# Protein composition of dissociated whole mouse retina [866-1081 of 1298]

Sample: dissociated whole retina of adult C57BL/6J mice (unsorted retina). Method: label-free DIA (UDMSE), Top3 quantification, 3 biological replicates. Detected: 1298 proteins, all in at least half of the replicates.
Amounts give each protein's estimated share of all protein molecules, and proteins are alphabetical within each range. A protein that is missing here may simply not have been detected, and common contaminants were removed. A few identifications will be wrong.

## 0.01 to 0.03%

| gene | protein name |
| --- | --- |
| Abcb7 | Iron-sulfur clusters transporter ABCB7, mitochondrial |
| Acot7 | Cytosolic acyl coenzyme A thioester hydrolase |
| Acta2 | Actin, aortic smooth muscle |
| Actn1 | Alpha-actinin-1 |
| Actr10 | Actin-related protein 10 |
| Adk | Adenosine kinase |
| Adpgk | ADP-dependent glucokinase |
| Adsl | Adenylosuccinate lyase |
| Adss1 | Adenylosuccinate synthetase isozyme 1 |
| Aipl1 | Aryl-hydrocarbon-interacting protein-like 1 |
| Aldh7a1 | Alpha-aminoadipic semialdehyde dehydrogenase |
| Ap3b2 | AP-3 complex subunit beta-2 |
| Ap3m2 | AP-3 complex subunit mu-2 |
| Apoo | MICOS complex subunit Mic26 |
| Apool | MICOS complex subunit Mic27 |
| Aqp4 | Aquaporin-4 |
| Arpc3 | Actin-related protein 2/3 complex subunit 3 |
| Arxes1 | Adipocyte-related X-chromosome expressed sequence 1 |
| Asah1 | Acid ceramidase |
| Asl | Argininosuccinate lyase |
| Atad1 | Outer mitochondrial transmembrane helix translocase |
| Atp12a | Potassium-transporting ATPase alpha chain 2 |
| Atp2a1 | Sarcoplasmic/endoplasmic reticulum calcium ATPase 1 |
| Atp2b2 | Plasma membrane calcium-transporting ATPase 2 |
| Auh | Methylglutaconyl-CoA hydratase, mitochondrial |
| Bub3 | Mitotic checkpoint protein BUB3 |
| Bud31 | Protein BUD31 homolog |
| Ca8 | Carbonic anhydrase-related protein |
| Camk2b | Calcium/calmodulin-dependent protein kinase type II subunit beta |
| Capza2 | F-actin-capping protein subunit alpha-2 |
| Cbx5 | Chromobox protein homolog 5 |
| Ccdc126 | Coiled-coil domain-containing protein 126 |
| Cdk5 | Cyclin-dependent kinase 5 |
| Cenpv | Centromere protein V |
| Cfdp1 | Craniofacial development protein 1 |
| Chtop | Chromatin target of PRMT1 protein |
| Ckap4 | Cytoskeleton-associated protein 4 |
| Cldn5 | Claudin-5 |
| Cngb1 | Cyclic nucleotide-gated channel beta-1 |
| Cnpy3 | Protein canopy homolog 3 |
| Copb2 | Coatomer subunit beta' |
| Cplx3 | Complexin-3 |
| Ctbp1 | C-terminal-binding protein 1 |
| Ctbp2 | C-terminal-binding protein 2 |
| Ctnna1 | Catenin alpha-1 |
| Ctnnb1 | Catenin beta-1 |
| Ctnnbl1 | Beta-catenin-like protein 1 |
| Ctr9 | RNA polymerase-associated protein CTR9 homolog |
| Ctsd | Cathepsin D |
| Cul4a | Cullin-4A |
| Cyb5r1 | NADH-cytochrome b5 reductase 1 |
| D1Pas1 | Putative ATP-dependent RNA helicase Pl10 |
| Dcps | m7GpppX diphosphatase |
| Dcun1d1 | DCN1-like protein 1 |
| Ddx21 | Nucleolar RNA helicase 2 |
| Ddx3y | ATP-dependent RNA helicase DDX3Y |
| Deup1 | Deuterosome assembly protein 1 |
| Dgke | Diacylglycerol kinase epsilon |
| Dhcr7 | 7-dehydrocholesterol reductase |
| Dis3 | Exosome complex exonuclease RRP44 |
| Dnajb11 | DnaJ homolog subfamily B member 11 |
| Dstn | Destrin |
| Eif1 | Eukaryotic translation initiation factor 1 |
| Eif1a | Eukaryotic translation initiation factor 1A |
| Eif1ax | Eukaryotic translation initiation factor 1A, X-chromosomal |
| Eif3a | Eukaryotic translation initiation factor 3 subunit A |
| Eif3f | Eukaryotic translation initiation factor 3 subunit F |
| Eif3m | Eukaryotic translation initiation factor 3 subunit M |
| Eif5a2 | Eukaryotic translation initiation factor 5A-2 |
| Elob | Elongin-B |
| Emc2 | ER membrane protein complex subunit 2 |
| Emc3 | ER membrane protein complex subunit 3 |
| Fam241b | Protein FAM241B |
| Fdps | Farnesyl pyrophosphate synthase |
| Fen1 | Flap endonuclease 1 |
| Fh | Fumarate hydratase, mitochondrial |
| Fkbp8 | Peptidyl-prolyl cis-trans isomerase FKBP8 |
| Fscn1 | Fascin |
| Gde1 | Glycerophosphodiester phosphodiesterase 1 |
| Get1 | Guided entry of tail-anchored proteins factor 1 |
| Ghitm | Growth hormone-inducible transmembrane protein |
| Gna12 | Guanine nucleotide-binding protein subunit alpha-12 |
| Gnaz | Guanine nucleotide-binding protein G(z) subunit alpha |
| Gstt1 | Glutathione S-transferase theta-1 |
| Guca1a | Guanylyl cyclase-activating protein 1 |
| Hdac1 | Histone deacetylase 1 |
| Hdgfl2 | Hepatoma-derived growth factor-related protein 2 |
| Hint1 | Adenosine 5'-monophosphoramidase HINT1 |
| Hint2 | Adenosine 5'-monophosphoramidase HINT2 |
| Hnrnpa0 | Heterogeneous nuclear ribonucleoprotein A0 |
| Hnrnpdl | Heterogeneous nuclear ribonucleoprotein D-like |
| Hnrnpf | Heterogeneous nuclear ribonucleoprotein F |
| Hnrnph2 | Heterogeneous nuclear ribonucleoprotein H2 |
| Hnrnpul1 | Heterogeneous nuclear ribonucleoprotein U-like protein 1 |
| Hpcal1 | Hippocalcin-like protein 1 |
| Idh2 | Isocitrate dehydrogenase [NADP], mitochondrial |
| Kif2a | Kinesin-like protein KIF2A |
| Kif5b | Kinesin-1 heavy chain |
| Kif5c | Kinesin heavy chain isoform 5C |
| Lman2l | VIP36-like protein |
| Map3k15 | Mitogen-activated protein kinase kinase kinase 15 |
| Mapk3 | Mitogen-activated protein kinase 3 |
| Mars1 | Methionine--tRNA ligase, cytoplasmic |
| Mboat7 | Membrane-bound acylglycerophosphatidylinositol O-acyltransferase MBOAT7 |
| Mcu | Calcium uniporter protein, mitochondrial |
| Me1 | NADP-dependent malic enzyme |
| Mpp4 | MAGUK p55 subfamily member 4 |
| Mta2 | Metastasis-associated protein MTA2 |
| Mtch1 | Mitochondrial carrier homolog 1 |
| Mtx1 | Metaxin-1 |
| Myh14 | Myosin-14 |
| Nadk2 | NAD kinase 2, mitochondrial |
| Napa | Alpha-soluble NSF attachment protein |
| Nars1 | Asparagine--tRNA ligase, cytoplasmic |
| Ncald | Neurocalcin-delta |
| Nccrp1 | F-box only protein 50 |
| Nckap1 | Nck-associated protein 1 |
| Ncln | BOS complex subunit NCLN |
| Ndufa8 | NADH dehydrogenase [ubiquinone] 1 alpha subcomplex subunit 8 |
| Ndufb1 | NADH dehydrogenase [ubiquinone] 1 beta subcomplex subunit 1 |
| Ndufb7 | NADH dehydrogenase [ubiquinone] 1 beta subcomplex subunit 7 |
| Nedd4l | E3 ubiquitin-protein ligase NEDD4-like |
| Nefh | Neurofilament heavy polypeptide |
| Nop58 | Nucleolar protein 58 |
| Nr2e3 | Photoreceptor-specific nuclear receptor |
| Nucks1 | Nuclear ubiquitous casein and cyclin-dependent kinase substrate 1 |
| Nudt21 | Cleavage and polyadenylation specificity factor subunit 5 |
| Oat | Ornithine aminotransferase, mitochondrial |
| Ostc | Oligosaccharyltransferase complex subunit OSTC |
| Otx2 | Homeobox protein OTX2 |
| Pabpc1 | Polyadenylate-binding protein 1 |
| Pcif1 | mRNA (2'-O-methyladenosine-N(6)-)-methyltransferase |
| Pde6c | Cone cGMP-specific 3',5'-cyclic phosphodiesterase subunit alpha' |
| Pebp1 | Phosphatidylethanolamine-binding protein 1 |
| Pfkm | ATP-dependent 6-phosphofructokinase, muscle type |
| Pitpna | Phosphatidylinositol transfer protein alpha isoform |
| Ppp2r5c | Serine/threonine-protein phosphatase 2A 56 kDa regulatory subunit gamma isoform |
| Prdx3 | Thioredoxin-dependent peroxide reductase, mitochondrial |
| Prkar2a | cAMP-dependent protein kinase type II-alpha regulatory subunit |
| Prkcsh | Glucosidase 2 subunit beta |
| Prpf40a | Pre-mRNA-processing factor 40 homolog A |
| Psmd12 | 26S proteasome non-ATPase regulatory subunit 12 |
| Psmd13 | 26S proteasome non-ATPase regulatory subunit 13 |
| Psmd5 | 26S proteasome non-ATPase regulatory subunit 5 |
| Pspc1 | Paraspeckle component 1 |
| Pten | Phosphatidylinositol 3,4,5-trisphosphate 3-phosphatase and dual-specificity protein phosphatase PTEN |
| Rab21 | Ras-related protein Rab-21 |
| Rab22a | Ras-related protein Rab-22A |
| Rab5b | Ras-related protein Rab-5B |
| Rab6a | Ras-related protein Rab-6A |
| Rack1 | Small ribosomal subunit protein RACK1 |
| Rbbp4 | Histone-binding protein RBBP4 |
| Rbmx | RNA-binding motif protein, X chromosome |
| Rce1 | CAAX prenyl protease 2 |
| Rpl13a | Large ribosomal subunit protein uL13 |
| Rpl18a | Large ribosomal subunit protein eL20 |
| Rpl23 | Large ribosomal subunit protein uL14 |
| Rpl27a | Large ribosomal subunit protein uL15 |
| Rpl3 | Large ribosomal subunit protein uL3 |
| Rpl8 | Large ribosomal subunit protein uL2 |
| Rplp1 | Large ribosomal subunit protein P1 |
| Rps12 | Small ribosomal subunit protein eS12 |
| Rps28 | Small ribosomal subunit protein eS28 |
| Rps7 | Small ribosomal subunit protein eS7 |
| Ruvbl1 | RuvB-like 1 |
| Sae1 | SUMO-activating enzyme subunit 1 |
| Sar1b | Small COPII coat GTPase SAR1B |
| Sarm1 | NAD(+) hydrolase SARM1 |
| Sart3 | Spliceosome associated factor 3, U4/U6 recycling protein |
| Seh1l | Nucleoporin SEH1 |
| Serbp1 | SERPINE1 mRNA-binding protein 1 |
| Skp1 | S-phase kinase-associated protein 1 |
| Slc16a3 | Monocarboxylate transporter 4 |
| Slc44a1 | Choline transporter-like protein 1 |
| Slc6a1 | Sodium- and chloride-dependent GABA transporter 1 |
| Slc6a9 | Sodium- and chloride-dependent glycine transporter 1 |
| Slc7a5 | Large neutral amino acids transporter small subunit 1 |
| Snf8 | Vacuolar-sorting protein SNF8 |
| Snrpb2 | U2 small nuclear ribonucleoprotein B'' |
| Snx3 | Sorting nexin-3 |
| Sod1 | Superoxide dismutase [Cu-Zn] |
| Srsf6 | Serine/arginine-rich splicing factor 6 |
| Ssbp1 | Single-stranded DNA-binding protein, mitochondrial |
| Stk39 | STE20/SPS1-related proline-alanine-rich protein kinase |
| Stoml2 | Stomatin-like protein 2, mitochondrial |
| Strbp | Spermatid perinuclear RNA-binding protein |
| Supt5h | Transcription elongation factor SPT5 |
| Syt2 | Synaptotagmin-2 |
| Tcerg1 | Transcription elongation regulator 1 |
| Terf2 | Telomeric repeat-binding factor 2 |
| Them6 | Protein THEM6 |
| Thyn1 | Thymocyte nuclear protein 1 |
| Timm50 | Mitochondrial import inner membrane translocase subunit TIM50 |
| Tmco1 | Calcium load-activated calcium channel |
| Tmem167a | Protein kish-A |
| Tmem230 | Transmembrane protein 230 |
| Tnpo1 | Transportin-1 |
| Tpm3 | Tropomyosin alpha-3 chain |
| Tra2b | Transformer-2 protein homolog beta |
| Tsg101 | Tumor susceptibility gene 101 protein |
| Tubal3 | Tubulin alpha chain-like 3 |
| Tufm | Elongation factor Tu, mitochondrial |
| Ube2e3 | Ubiquitin-conjugating enzyme E2 E3 |
| Ubl5 | Ubiquitin-like protein 5 |
| Upf1 | Regulator of nonsense transcripts 1 |
| Usp39 | Ubiquitin carboxyl-terminal hydrolase 39 |
| Usp5 | Ubiquitin carboxyl-terminal hydrolase 5 |
| Vbp1 | Prefoldin subunit 3 |
| Vma12 | Vacuolar ATPase assembly protein VMA12 |
| Vma22 | Vacuolar ATPase assembly protein VMA22 |
| Vmp1 | Vacuole membrane protein 1 |
| Vps26b | Vacuolar protein sorting-associated protein 26B |
| Ybx1 | Y-box-binding protein 1 |
| Ywhag | 14-3-3 protein gamma |
| Zfr | Zinc finger RNA-binding protein |
| Zmpste24 | CAAX prenyl protease 1 homolog |